Diacetyl

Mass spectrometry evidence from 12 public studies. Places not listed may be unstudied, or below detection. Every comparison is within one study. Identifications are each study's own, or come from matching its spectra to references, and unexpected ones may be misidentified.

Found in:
- liver (Mus musculus)	2 studies
- milk (Capra hircus)	1 study
- melanoma cells (Homo sapiens)	1 study
- amniotic fluid (Homo sapiens)	1 study
- U2OS cells (Homo sapiens)	1 study
- iPSC-derived forebrain excitatory neurons (Homo sapiens)	1 study
- kidney cortex (Mus musculus)	1 study
- cecal contents (Mus musculus with Anaerostipes sp.)	1 study
- cecal contents (Mus musculus with Citrobacter portucalensis)	1 study
- feces (Mus musculus with Anaerostipes sp.)	1 study
- feces (Mus musculus with Citrobacter portucalensis)	1 study
- blood serum (Mus musculus)	1 study
- blood serum (Mus musculus with Bacteroides thetaiotaomicron with Collinsella aerofaciens with Eubacterium rectale with Parabacteroides distasonis with Edwardsiella tarda)	1 study
- blood serum (Mus musculus with Bacteroides thetaiotaomicron with Collinsella aerofaciens with Eubacterium rectale with Parabacteroides distasonis with Edwardsiella tarda with Clostridium sporogenes)	1 study
- blood serum (Mus musculus with Bacteroides thetaiotaomicron)	1 study
- blood serum (Mus musculus with Clostridium sporogenes)	1 study
- blood serum (Mus musculus with Citrobacter portucalensis)	1 study
- urine (Mus musculus with Citrobacter portucalensis)	1 study
- kidney (Mus musculus)	1 study
- urine (Rattus norvegicus)	1 study
- cerebral cortex (Rattus norvegicus)	1 study

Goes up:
- conventional microbiota vs germ-free [urine of adult male Swiss Webster mice]: 2× (n=3)